# Arsenobetaine

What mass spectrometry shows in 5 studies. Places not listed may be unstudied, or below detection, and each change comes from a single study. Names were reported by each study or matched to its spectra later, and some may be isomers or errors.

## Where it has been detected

cultured cells (Prochlorococcus marinus); 1 study
cultured cells (Prochlorococcus marinus with Prochlorococcus phage P-SSP7); 1 study
open ocean seawater (microbial community); 1 study
surface seawater (microbial community); 1 study
deep chlorophyll maximum (microbial community); 1 study
seawater (microbial community); 1 study
oceanic water column (microbial community); 1 study

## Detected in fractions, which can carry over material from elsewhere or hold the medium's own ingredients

surface seawater, particulate matter (microbial community); 1 study

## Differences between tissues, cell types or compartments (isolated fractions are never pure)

suspended particulate matter from the North Pacific Subtropical Gyre collected on 0.2 um filters | deep chlorophyll maximum vs surface | 4-fold higher (n=33)